# Elongation factor 2 (EFT2), Candida albicans

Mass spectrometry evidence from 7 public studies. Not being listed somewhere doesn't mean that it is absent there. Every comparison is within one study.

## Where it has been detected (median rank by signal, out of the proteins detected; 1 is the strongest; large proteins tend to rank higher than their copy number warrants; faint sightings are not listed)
• cultured cells  #13 of 3400 (4 studies, 11 to 58)
• bone marrow-derived macrophages (Mus musculus with Candida albicans)  #51 of 9300 (1 study)

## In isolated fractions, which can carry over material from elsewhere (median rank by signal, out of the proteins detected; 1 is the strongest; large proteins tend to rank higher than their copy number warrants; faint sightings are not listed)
• biofilm, extracellular vesicles  #10 of 400 (1 study)
• cultured cells, mitochondria  #42 of 2000 (1 study)